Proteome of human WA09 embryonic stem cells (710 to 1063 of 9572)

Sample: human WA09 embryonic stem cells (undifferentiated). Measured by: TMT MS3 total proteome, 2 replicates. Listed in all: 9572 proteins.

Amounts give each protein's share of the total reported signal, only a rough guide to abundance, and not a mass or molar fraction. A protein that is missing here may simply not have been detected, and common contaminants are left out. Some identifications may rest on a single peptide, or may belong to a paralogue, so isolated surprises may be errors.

Gene name	Accession	Description	Abundance (ppm)	Detected in
RPL24	P83731	Large ribosomal subunit protein eL24	330	2/2
DNAJA1	P31689	DnaJ homolog subfamily A member 1	330	2/2
HNRNPF	P52597	Heterogeneous nuclear ribonucleoprotein F	330	2/2
SUGP2	Q8IX01	SURP and G-patch domain-containing protein 2	330	2/2
CPSF2	Q9P2I0	Cleavage and polyadenylation specificity factor subunit 2	330	2/2
IDE	P14735	Insulin-degrading enzyme	330	2/2
UBA2	Q9UBT2	SUMO-activating enzyme subunit 2	330	2/2
APEX1	P27695	DNA repair nuclease/redox regulator APEX1	330	2/2
RRS1	Q15050	Ribosome biogenesis regulatory protein homolog	330	2/2
RPL7	P18124	Large ribosomal subunit protein uL30	330	2/2
RPL19	P84098	Large ribosomal subunit protein eL19	330	2/2
PSMC1	P62191	26S proteasome regulatory subunit 4	330	2/2
SRSF3	P84103	Serine/arginine-rich splicing factor 3	330	2/2
GNL3	Q9BVP2	Guanine nucleotide-binding protein-like 3	330	2/2
GTF3C4	Q9UKN8	General transcription factor 3C polypeptide 4	330	2/2
PRTG	Q2VWP7	Protogenin	330	1/2
NMT1	P30419	Glycylpeptide N-tetradecanoyltransferase 1	330	2/2
ATP1A1	P05023	Sodium/potassium-transporting ATPase subunit alpha-1	320	2/2
SH3GL1	Q99961	Endophilin-A2	320	2/2
CD2AP	Q9Y5K6	CD2-associated protein	320	2/2
PTGR1	Q14914	Prostaglandin reductase 1	320	2/2
RPL32	P62910	Large ribosomal subunit protein eL32	320	2/2
PAFAH1B1	P43034	Platelet-activating factor acetylhydrolase IB subunit beta	320	2/2
DDX24	Q9GZR7	ATP-dependent RNA helicase DDX24	320	2/2
SUPT5H	O00267	Transcription elongation factor SPT5	320	2/2
NAP1L4	Q99733	Nucleosome assembly protein 1-like 4	320	2/2
PALS2	Q9NZW5	Protein PALS2	320	2/2
MAGOHB	Q96A72	Protein mago nashi homolog 2	320	2/2
PPP6R3	Q5H9R7	Serine/threonine-protein phosphatase 6 regulatory subunit 3	320	2/2
ALPL	P05186	Alkaline phosphatase, tissue-nonspecific isozyme	320	2/2
DDAH2	O95865	Putative hydrolase DDAH2	320	2/2
DNM2	P50570	Dynamin-2	320	2/2
CDC5L	Q99459	Cell division cycle 5-like protein	320	2/2
UBE2N	P61088	Ubiquitin-conjugating enzyme E2 N	320	2/2
THUMPD1	Q9NXG2	THUMP domain-containing protein 1	320	2/2
ASMTL	O95671	Probable bifunctional dTTP/UTP pyrophosphatase/methyltransferase protein	320	2/2
HDAC2	Q92769	Histone deacetylase 2	320	2/2
LIMA1	Q9UHB6	LIM domain and actin-binding protein 1	320	2/2
UMPS	P11172	Uridine 5'-monophosphate synthase	320	2/2
ERH	P84090	Enhancer of rudimentary homolog	320	2/2
DCTN1	Q14203	Dynactin subunit 1	320	2/2
DST	Q03001	Dystonin	320	2/2
ZNF423	Q2M1K9	Zinc finger protein 423	320	2/2
DNAJB1	P25685	DnaJ homolog subfamily B member 1	320	2/2
ALDH18A1	P54886	Delta-1-pyrroline-5-carboxylate synthase	310	2/2
RPS15A	P62244	Small ribosomal subunit protein uS8	310	2/2
SF3B5	Q9BWJ5	Splicing factor 3B subunit 5	310	2/2
CTSD	P07339	Cathepsin D	310	2/2
UTP14A	Q9BVJ6	U3 small nucleolar RNA-associated protein 14 homolog A	310	2/2
ERC1	Q8IUD2	ELKS/Rab6-interacting/CAST family member 1	310	2/2
MYL12B	O14950	Myosin regulatory light chain 12B	310	2/2
PSMC3	P17980	26S proteasome regulatory subunit 6A	310	2/2
RPLP2	P05387	Large ribosomal subunit protein P2	310	2/2
UTP11	Q9Y3A2	Probable U3 small nucleolar RNA-associated protein 11	310	2/2
NOMO2	Q5JPE7	BOS complex subunit NOMO2	310	2/2
EHMT2	Q96KQ7	Histone-lysine N-methyltransferase EHMT2	310	2/2
KIF5B	P33176	Kinesin-1 heavy chain	310	2/2
ITGB1	P05556	Integrin beta-1	310	2/2
H2AZ2	Q71UI9	Histone H2A.V	310	2/2
NACA	E9PAV3	Nascent polypeptide-associated complex subunit alpha, muscle-specific form	310	2/2
TTLL12	Q14166	Tubulin--tyrosine ligase-like protein 12	310	2/2
PSMC4	P43686	26S proteasome regulatory subunit 6B	310	2/2
RPAP3	Q9H6T3	RNA polymerase II-associated protein 3	310	2/2
FLII	Q13045	Protein flightless-1 homolog	310	2/2
STAU1	O95793	Double-stranded RNA-binding protein Staufen homolog 1	310	2/2
YTHDF3	Q7Z739	YTH domain-containing family protein 3	310	2/2
COPG2	Q9UBF2	Coatomer subunit gamma-2	310	2/2
WDHD1	O75717	WD repeat and HMG-box DNA-binding protein 1	310	2/2
TRRAP	Q9Y4A5	Transformation/transcription domain-associated protein	310	2/2
DDX54	Q8TDD1	ATP-dependent RNA helicase DDX54	310	2/2
CBX1	P83916	Chromobox protein homolog 1	310	2/2
DDX19B	Q9UMR2	ATP-dependent RNA helicase DDX19B	300	2/2
WDR12	Q9GZL7	Ribosome biogenesis protein WDR12	300	2/2
PPP2R5D	Q14738	Serine/threonine-protein phosphatase 2A 56 kDa regulatory subunit delta isoform	300	2/2
SEPTIN7	Q16181	Septin-7	300	2/2
ZC3H18	Q86VM9	Zinc finger CCCH domain-containing protein 18	300	2/2
VDAC1	P21796	Non-selective voltage-gated ion channel VDAC1	300	2/2
GLUD1	P00367	Glutamate dehydrogenase 1, mitochondrial	300	2/2
PODXL	O00592	Podocalyxin	300	2/2
EIF1AY	O14602	Eukaryotic translation initiation factor 1A, Y-chromosomal	300	2/2
SH3PXD2B	A1X283	SH3 and PX domain-containing protein 2B	300	2/2
RPS8	P62241	Small ribosomal subunit protein eS8	300	2/2
TRIP12	Q14669	E3 ubiquitin-protein ligase TRIP12	300	2/2
VAPA	Q9P0L0	Vesicle-associated membrane protein-associated protein A	300	2/2
H2BC20P	Q6DN03	Putative histone H2B type 2-C	300	2/2
UPF3B	Q9BZI7	Regulator of nonsense transcripts 3B	300	2/2
SAE1	Q9UBE0	SUMO-activating enzyme subunit 1	300	2/2
GFM1	Q96RP9	Elongation factor G, mitochondrial	300	2/2
DIDO1	Q9BTC0	Death-inducer obliterator 1	300	2/2
GOT1	P17174	Aspartate aminotransferase, cytoplasmic	300	2/2
ABCF2	Q9UG63	ATP-binding cassette sub-family F member 2	300	2/2
DIS3	Q9Y2L1	Exosome complex exonuclease RRP44	300	2/2
NAA50	Q9GZZ1	N-alpha-acetyltransferase 50	300	2/2
GPD2	P43304	Glycerol-3-phosphate dehydrogenase, mitochondrial	300	2/2
XPO7	Q9UIA9	Exportin-7	300	2/2
PPWD1	Q96BP3	Peptidylprolyl isomerase domain and WD repeat-containing protein 1	300	2/2
ARFGEF1	Q9Y6D6	Brefeldin A-inhibited guanine nucleotide-exchange protein 1	300	2/2
PALM2AKAP2	Q9Y2D5	PALM2-AKAP2 fusion protein	300	2/2
HNRNPH3	P31942	Heterogeneous nuclear ribonucleoprotein H3	300	2/2
LAP3	P28838	Cytosol aminopeptidase	300	2/2
RRP1B	Q14684	Ribosomal RNA processing protein 1 homolog B	300	2/2
ACAT2	Q9BWD1	Acetyl-CoA acetyltransferase, cytosolic	300	2/2
PRPF3	O43395	U4/U6 small nuclear ribonucleoprotein Prp3	300	2/2
DNM1L	O00429	Dynamin-1-like protein	300	2/2
PUS7	Q96PZ0	Pseudouridylate synthase 7 homolog	300	2/2
CKAP4	Q07065	Cytoskeleton-associated protein 4	300	2/2
PAPSS1	O43252	Bifunctional 3'-phosphoadenosine 5'-phosphosulfate synthase 1	300	2/2
ASCC3	Q8N3C0	Activating signal cointegrator 1 complex subunit 3	300	2/2
GOLM1	Q8NBJ4	Golgi membrane protein 1	300	2/2
CYFIP2	Q96F07	Cytoplasmic FMR1-interacting protein 2	300	2/2
KLC1	Q07866	Kinesin light chain 1	300	2/2
FDPS	P14324	Farnesyl pyrophosphate synthase	300	2/2
ALDH1B1	P30837	Aldehyde dehydrogenase X, mitochondrial	300	2/2
TIAL1	Q01085	Nucleolysin TIAR	300	2/2
TXNDC5	Q8NBS9	Thioredoxin domain-containing protein 5	290	2/2
MACROH2A2	Q9P0M6	Core histone macro-H2A.2	290	2/2
ATRX	P46100	Transcriptional regulator ATRX	290	2/2
RPL15	P61313	Large ribosomal subunit protein eL15	290	2/2
KYAT3	Q6YP21	Kynurenine--oxoglutarate transaminase 3	290	2/2
STMN1	P16949	Stathmin	290	2/2
SCAF4	O95104	SR-related and CTD-associated factor 4	290	2/2
TBL3	Q12788	Transducin beta-like protein 3	290	2/2
CAPZB	P47756	F-actin-capping protein subunit beta	290	2/2
BCL2L2	Q92843	Bcl-2-like protein 2	290	2/2
CHMP4B	Q9H444	Charged multivesicular body protein 4b	290	2/2
RABEP1	Q15276	Rab GTPase-binding effector protein 1	290	2/2
RTN4	Q9NQC3	Reticulon-4	290	2/2
IPO9	Q96P70	Importin-9	290	2/2
ADD2	P35612	Beta-adducin	290	2/2
PSMD6	Q15008	26S proteasome non-ATPase regulatory subunit 6	290	2/2
SLC25A5	P05141	ADP/ATP translocase 2	290	2/2
RBM27	Q9P2N5	RNA-binding protein 27	290	2/2
TXLNA	P40222	Alpha-taxilin	290	2/2
SKP1	P63208	S-phase kinase-associated protein 1	290	2/2
CALU	O43852	Calumenin	290	2/2
EIF3G	O75821	Eukaryotic translation initiation factor 3 subunit G	290	2/2
CEP170	Q5SW79	Centrosomal protein of 170 kDa	290	2/2
ANXA5	P08758	Annexin A5	290	2/2
XPNPEP1	Q9NQW7	Xaa-Pro aminopeptidase 1	290	2/2
WAPL	Q7Z5K2	Wings apart-like protein homolog	290	2/2
RPL26L1	Q9UNX3	Ribosomal protein uL24-like	290	2/2
EIF3I	Q13347	Eukaryotic translation initiation factor 3 subunit I	290	2/2
SPTBN2	O15020	Spectrin beta chain, non-erythrocytic 2	290	2/2
ZMYM4	Q5VZL5	Zinc finger MYM-type protein 4	290	2/2
ADSL	P30566	Adenylosuccinate lyase	290	2/2
USP5	P45974	Ubiquitin carboxyl-terminal hydrolase 5	290	2/2
PGK2	P07205	Phosphoglycerate kinase 2	290	2/2
ALDH6A1	Q02252	Methylmalonate-semialdehyde/malonate-semialdehyde dehydrogenase [acylating], mitochondrial	290	2/2
CIRBP	Q14011	Cold-inducible RNA-binding protein	290	2/2
WNK1	Q9H4A3	Serine/threonine-protein kinase WNK1	290	2/2
SLC25A13	Q9UJS0	Electrogenic aspartate/glutamate antiporter SLC25A13, mitochondrial	290	2/2
AKR1A1	P14550	Aldo-keto reductase family 1 member A1	290	2/2
CDC42BPB	Q9Y5S2	Serine/threonine-protein kinase MRCK beta	290	2/2
PCM1	Q15154	Pericentriolar material 1 protein	290	2/2
PAF1	Q8N7H5	RNA polymerase II-associated factor 1 homolog	290	2/2
WBP11	Q9Y2W2	WW domain-binding protein 11	290	2/2
PSMA2	P25787	Proteasome subunit alpha type-2	290	2/2
NUCB1	Q02818	Nucleobindin-1	290	2/2
RPL27	P61353	Large ribosomal subunit protein eL27	290	2/2
UTP15	Q8TED0	U3 small nucleolar RNA-associated protein 15 homolog	290	2/2
RPL22	P35268	Large ribosomal subunit protein eL22	290	2/2
H1-10	Q92522	Histone H1.10	290	2/2
CFDP1	Q9UEE9	Craniofacial development protein 1	290	2/2
BUB3	O43684	Mitotic checkpoint protein BUB3	290	2/2
YBX1	P67809	Y-box-binding protein 1	280	2/2
HADHA	P40939	Trifunctional enzyme subunit alpha, mitochondrial	280	2/2
CAPZA1	P52907	F-actin-capping protein subunit alpha-1	280	2/2
NUFIP2	Q7Z417	FMR1-interacting protein NUFIP2	280	2/2
PHIP	Q8WWQ0	PH-interacting protein	280	2/2
COLEC12	Q5KU26	Collectin-12	280	2/2
RAB8B	Q92930	Ras-related protein Rab-8B	280	2/2
BCAP31	P51572	B-cell receptor-associated protein 31	280	2/2
MAD2L1	Q13257	Mitotic spindle assembly checkpoint protein MAD2A	280	2/2
RPL35A	P18077	Large ribosomal subunit protein eL33	280	2/2
TEX10	Q9NXF1	Testis-expressed protein 10	280	2/2
PCBP1	Q15365	Poly(rC)-binding protein 1	280	2/2
DDX50	Q9BQ39	ATP-dependent RNA helicase DDX50	280	2/2
CTNNA2	P26232	Catenin alpha-2	280	2/2
NPC2	P61916	NPC intracellular cholesterol transporter 2	280	2/2
AKAP13	Q12802	A-kinase anchor protein 13	280	2/2
ECH1	Q13011	Delta(3,5)-Delta(2,4)-dienoyl-CoA isomerase, mitochondrial	280	2/2
PTBP2	Q9UKA9	Polypyrimidine tract-binding protein 2	280	2/2
FIP1L1	Q6UN15	Pre-mRNA 3'-end-processing factor FIP1	280	2/2
LETM1	O95202	Mitochondrial proton/calcium exchanger protein	280	2/2
RBM17	Q96I25	Splicing factor 45	280	2/2
LRPAP1	P30533	Alpha-2-macroglobulin receptor-associated protein	280	2/2
H2BC26	Q8N257	Histone H2B type 3-B	280	2/2
PNPT1	Q8TCS8	Polyribonucleotide nucleotidyltransferase 1, mitochondrial	280	2/2
CHD2	O14647	Chromodomain-helicase-DNA-binding protein 2	280	2/2
PLRG1	O43660	Pleiotropic regulator 1	280	2/2
NUP37	Q8NFH4	Nucleoporin Nup37	280	2/2
KNOP1	Q1ED39	Lysine-rich nucleolar protein 1	280	2/2
SCP2	P22307	Sterol carrier protein 2	280	2/2
HNRNPLL	Q8WVV9	Heterogeneous nuclear ribonucleoprotein L-like	280	2/2
SRP54	P61011	Signal recognition particle subunit SRP54	280	2/2
NCAPG	Q9BPX3	Condensin complex subunit 3	280	2/2
PPT1	P50897	Palmitoyl-protein thioesterase 1	280	2/2
AIF1L	Q9BQI0	Allograft inflammatory factor 1-like	280	2/2
RBM6	P78332	RNA-binding protein 6	280	2/2
TRIM33	Q9UPN9	E3 ubiquitin-protein ligase TRIM33	280	2/2
FBL	P22087	rRNA 2'-O-methyltransferase fibrillarin	280	2/2
TRMT10C	Q7L0Y3	tRNA methyltransferase 10 homolog C	280	2/2
IPO7	O95373	Importin-7	280	2/2
NHERF1	O14745	Na(+)/H(+) exchange regulatory cofactor NHE-RF1	280	2/2
ATP6V1A	P38606	V-type proton ATPase catalytic subunit A	280	2/2
FNBP1L	Q5T0N5	Formin-binding protein 1-like	280	2/2
DYNC1I2	Q13409	Cytoplasmic dynein 1 intermediate chain 2	280	2/2
PSMB3	P49720	Proteasome subunit beta type-3	280	2/2
JUP	P14923	Junction plakoglobin	280	2/2
PHB1	P35232	Prohibitin 1	270	2/2
PPA1	Q15181	Inorganic pyrophosphatase	270	2/2
VRK1	Q99986	Serine/threonine-protein kinase VRK1	270	2/2
THOC1	Q96FV9	THO complex subunit 1	270	2/2
NUP210	Q8TEM1	Nuclear pore membrane glycoprotein 210	270	2/2
TFRC	P02786	Transferrin receptor protein 1	270	2/2
RBM12B	Q8IXT5	RNA-binding protein 12B	270	2/2
HMGN5	P82970	High mobility group nucleosome-binding domain-containing protein 5	270	2/2
RPL17	P18621	Large ribosomal subunit protein uL22	270	2/2
ADD3	Q9UEY8	Gamma-adducin	270	2/2
EIF3M	Q7L2H7	Eukaryotic translation initiation factor 3 subunit M	270	2/2
VAT1L	Q9HCJ6	Synaptic vesicle membrane protein VAT-1 homolog-like	270	2/2
FKBP8	Q14318	Peptidyl-prolyl cis-trans isomerase FKBP8	270	2/2
UCHL1	P09936	Ubiquitin carboxyl-terminal hydrolase isozyme L1	270	2/2
GTF2F2	P13984	General transcription factor IIF subunit 2	270	2/2
KHDRBS3	O75525	KH domain-containing, RNA-binding, signal transduction-associated protein 3	270	2/2
SPEN	Q96T58	Msx2-interacting protein	270	2/2
ZC3H11A	O75152	Zinc finger CCCH domain-containing protein 11A	270	2/2
NOC2L	Q9Y3T9	Nucleolar complex protein 2 homolog	270	2/2
SCD	O00767	Stearoyl-CoA desaturase	270	2/2
DDX27	Q96GQ7	Probable ATP-dependent RNA helicase DDX27	270	2/2
LPP	Q93052	Lipoma-preferred partner	270	2/2
AHCYL2	Q96HN2	Adenosylhomocysteinase 3	270	2/2
RUVBL2	Q9Y230	RuvB-like 2	270	2/2
SNX1	Q13596	Sorting nexin-1	270	2/2
NSUN2	Q08J23	RNA cytosine C(5)-methyltransferase NSUN2	270	2/2
RTF1	Q92541	RNA polymerase-associated protein RTF1 homolog	270	2/2
DPPA4	Q7L190	Developmental pluripotency-associated protein 4	270	2/2
TXNRD1	Q16881	Thioredoxin reductase 1, cytoplasmic	270	2/2
PAPOLA	P51003	Poly(A) polymerase alpha	270	2/2
H2BC12L	P57053	Histone H2B type F-S	270	2/2
ADD1	P35611	Alpha-adducin	270	2/2
SART1	O43290	U4/U6.U5 tri-snRNP-associated protein 1	270	2/2
KIF2A	O00139	Kinesin-like protein KIF2A	270	2/2
PWP2	Q15269	Periodic tryptophan protein 2 homolog	270	2/2
MGST1	P10620	Microsomal glutathione S-transferase 1	270	2/2
PUM3	Q15397	Pumilio homolog 3	270	2/2
GRPEL1	Q9HAV7	GrpE protein homolog 1, mitochondrial	270	2/2
HAT1	O14929	Histone acetyltransferase type B catalytic subunit	270	2/2
SPAG9	O60271	C-Jun-amino-terminal kinase-interacting protein 4	270	2/2
POLD1	P28340	DNA polymerase delta catalytic subunit	270	2/2
PCK2	Q16822	Phosphoenolpyruvate carboxykinase [GTP], mitochondrial	270	2/2
THYN1	Q9P016	Thymocyte nuclear protein 1	270	2/2
GBF1	Q92538	Golgi-specific brefeldin A-resistance guanine nucleotide exchange factor 1	270	2/2
RPS12	P25398	Small ribosomal subunit protein eS12	270	2/2
PHB2	Q99623	Prohibitin-2	270	2/2
G6PD	P11413	Glucose-6-phosphate 1-dehydrogenase	270	2/2
PRIM1	P49642	DNA primase small subunit	270	2/2
HSPA14	Q0VDF9	Heat shock 70 kDa protein 14	270	2/2
H1-4	P10412	Histone H1.4	270	2/2
GPC4	O75487	Glypican-4	270	2/2
PUM1	Q14671	Pumilio homolog 1	270	2/2
VPS4B	O75351	Vacuolar protein sorting-associated protein 4B	270	2/2
PSMD4	P55036	26S proteasome non-ATPase regulatory subunit 4	270	2/2
ATAD3B	Q5T9A4	ATPase family AAA domain-containing protein 3B	270	2/2
MOV10	Q9HCE1	Helicase MOV-10	270	2/2
ZC3H14	Q6PJT7	Zinc finger CCCH domain-containing protein 14	270	2/2
PPIG	Q13427	Peptidyl-prolyl cis-trans isomerase G	260	2/2
TNPO3	Q9Y5L0	Transportin-3	260	2/2
IDH2	P48735	Isocitrate dehydrogenase [NADP], mitochondrial	260	2/2
USP39	Q53GS9	Ubiquitin carboxyl-terminal hydrolase 39	260	2/2
BACC1	Q8IXM2	BPTF-associated chromatin complex component 1	260	2/2
YTHDC1	Q96MU7	YTH domain-containing protein 1	260	2/2
NIPBL	Q6KC79	Nipped-B-like protein	260	2/2
THOC5	Q13769	THO complex subunit 5	260	2/2
GLYR1	Q49A26	Cytokine-like nuclear factor N-PAC	260	2/2
COPG1	Q9Y678	Coatomer subunit gamma-1	260	2/2
RPL37A	P61513	Large ribosomal subunit protein eL43	260	2/2
RNF20	Q5VTR2	E3 ubiquitin-protein ligase BRE1A	260	2/2
FLOT1	O75955	Flotillin-1	260	2/2
IQGAP2	Q13576	Ras GTPase-activating-like protein IQGAP2	260	2/2
UBLCP1	Q8WVY7	Ubiquitin-like domain-containing CTD phosphatase 1	260	2/2
CRYZ	Q08257	Quinone oxidoreductase	260	2/2
TRA2B	P62995	Transformer-2 protein homolog beta	260	2/2
SREK1	Q8WXA9	Splicing regulatory glutamine/lysine-rich protein 1	260	2/2
RBM34	P42696	RNA-binding protein 34	260	2/2
RBBP4	Q09028	Histone-binding protein RBBP4	260	2/2
TARDBP	Q13148	TAR DNA-binding protein 43	260	2/2
YWHAQ	P27348	14-3-3 protein theta	260	2/2
PRPF31	Q8WWY3	U4/U6 small nuclear ribonucleoprotein Prp31	260	2/2
NOC3L	Q8WTT2	Nucleolar complex protein 3 homolog	260	2/2
KNTC1	P50748	Kinetochore-associated protein 1	260	2/2
RIDA	P52758	2-iminobutanoate/2-iminopropanoate deaminase	260	2/2
WASHC2A	Q641Q2	WASH complex subunit 2A	260	2/2
PCNP	Q8WW12	PEST proteolytic signal-containing nuclear protein	260	2/2
RPS20	P60866	Small ribosomal subunit protein uS10	260	2/2
NAA25	Q14CX7	N-alpha-acetyltransferase 25, NatB auxiliary subunit	260	2/2
SKIC3	Q6PGP7	Superkiller complex protein 3	260	2/2
CTR9	Q6PD62	RNA polymerase-associated protein CTR9 homolog	260	2/2
PARN	O95453	Poly(A)-specific ribonuclease PARN	260	2/2
HARS1	P12081	Histidine--tRNA ligase, cytoplasmic	260	2/2
NUP107	P57740	Nuclear pore complex protein Nup107	260	2/2
SLC3A2	P08195	Amino acid transporter heavy chain SLC3A2	260	2/2
SCFD1	Q8WVM8	Sec1 family domain-containing protein 1	260	2/2
FAU	P62861	Ubiquitin-like FUBI-ribosomal protein eS30 fusion protein	260	2/2
KIF2C	Q99661	Kinesin-like protein KIF2C	260	2/2
PSMC5	P62195	26S proteasome regulatory subunit 8	260	2/2
WDR82	Q6UXN9	WD repeat-containing protein 82	260	2/2
STK26	Q9P289	Serine/threonine-protein kinase 26	260	2/2
NPLOC4	Q8TAT6	Nuclear protein localization protein 4 homolog	260	2/2
RBMX	P38159	RNA-binding motif protein, X chromosome	260	2/2
CCDC25	Q86WR0	Coiled-coil domain-containing protein 25	260	2/2
CSTF3	Q12996	Cleavage stimulation factor subunit 3	260	2/2
ATXN10	Q9UBB4	Ataxin-10	260	2/2
GTF2E2	P29084	Transcription initiation factor IIE subunit beta	260	2/2
RPL11	P62913	Large ribosomal subunit protein uL5	260	2/2
H1-0	P07305	Histone H1.0	260	2/2
METAP1	P53582	Methionine aminopeptidase 1	260	2/2
USP48	Q86UV5	Ubiquitin carboxyl-terminal hydrolase 48	260	2/2
EPS15L1	Q9UBC2	Epidermal growth factor receptor substrate 15-like 1	260	2/2
EPB41L5	Q9HCM4	Band 4.1-like protein 5	260	2/2
SACS	Q9NZJ4	Sacsin	250	2/2
PSMC6	P62333	26S proteasome regulatory subunit 10B	250	2/2
PHPT1	Q9NRX4	14 kDa phosphohistidine phosphatase	250	2/2
DNTTIP2	Q5QJE6	Deoxynucleotidyltransferase terminal-interacting protein 2	250	2/2
DAZAP1	Q96EP5	DAZ-associated protein 1	250	2/2
G3BP2	Q9UN86	Ras GTPase-activating protein-binding protein 2	250	2/2
VAT1	Q99536	Synaptic vesicle membrane protein VAT-1 homolog	250	2/2
AHCTF1	Q8WYP5	Protein ELYS	250	2/2
ARMT1	Q9H993	Damage-control phosphatase ARMT1	250	2/2
ADSS2	P30520	Adenylosuccinate synthetase isozyme 2	250	2/2
U2AF2	P26368	Splicing factor U2AF 65 kDa subunit	250	2/2
ZNF280C	Q8ND82	Zinc finger protein 280C	250	2/2
PES1	O00541	Pescadillo homolog	250	2/2
MYO6	Q9UM54	Unconventional myosin-VI	250	2/2
SMARCE1	Q969G3	SWI/SNF-related matrix-associated actin-dependent regulator of chromatin subfamily E member 1	250	2/2
ZMYM3	Q14202	Zinc finger MYM-type protein 3	250	2/2
SCAF11	Q99590	Protein SCAF11	250	2/2
CPD	O75976	Carboxypeptidase D	250	2/2
MAPRE1	Q15691	Microtubule-associated protein RP/EB family member 1	250	2/2
UNC45A	Q9H3U1	Protein unc-45 homolog A	250	2/2
ZC3H4	Q9UPT8	Zinc finger CCCH domain-containing protein 4	250	2/2
NSF	P46459	Vesicle-fusing ATPase	250	2/2
COX4I1	P13073	Cytochrome c oxidase subunit 4 isoform 1, mitochondrial	250	2/2
RNF40	O75150	E3 ubiquitin-protein ligase BRE1B	250	2/2
ZFR	Q96KR1	Zinc finger RNA-binding protein	250	2/2
NOL6	Q9H6R4	Nucleolar protein 6	250	2/2
GAPVD1	Q14C86	GTPase-activating protein and VPS9 domain-containing protein 1	250	2/2
SNX6	Q9UNH7	Sorting nexin-6	250	2/2
DHX30	Q7L2E3	ATP-dependent RNA helicase DHX30	250	2/2
NCBP1	Q09161	Nuclear cap-binding protein subunit 1	250	2/2
RPF2	Q9H7B2	Ribosome production factor 2 homolog	250	2/2
RPL34	P49207	Large ribosomal subunit protein eL34	250	2/2
ALDH4A1	P30038	Delta-1-pyrroline-5-carboxylate dehydrogenase, mitochondrial	250	2/2
CHERP	Q8IWX8	Calcium homeostasis endoplasmic reticulum protein	250	2/2